## COMMD8, COMM domain containing 8 in Sus scrofa

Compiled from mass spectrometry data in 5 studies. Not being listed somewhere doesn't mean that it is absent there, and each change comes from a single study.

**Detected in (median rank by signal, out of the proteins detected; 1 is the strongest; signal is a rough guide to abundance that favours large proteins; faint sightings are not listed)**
longissimus dorsi muscle: no. 2300 of 5100 (1 study)
lung: no. 2200 of 4600 (1 study)
liver: no. 3400 of 5600 (1 study)
pancreatic ductal organoids: no. 4900 of 8300 (1 study)

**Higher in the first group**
240 days vs 60 days of age, in backfat of Ningxiang barrow pigs: 1.5-fold (n=3)